**LOC100819867 (Carbamoyl phosphate synthase arginine-specific large chain, chloroplastic) in Glycine max**

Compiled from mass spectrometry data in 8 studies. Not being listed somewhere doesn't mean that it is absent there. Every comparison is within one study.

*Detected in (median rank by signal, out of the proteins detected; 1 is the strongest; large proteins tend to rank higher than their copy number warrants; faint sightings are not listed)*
miso (microbial community with Glycine max): #540 of 1200 (1 study)
radicle: #890 of 3100 (1 study)
alternative protein food: #1200 of 4300 (1 study)
seed: #1100 of 3500 (1 study)
leaf: #800 of 1900 (3 studies, 390 to 1000)
tofu: #720 of 1300 (1 study)
root: #2100 of 5500 (1 study)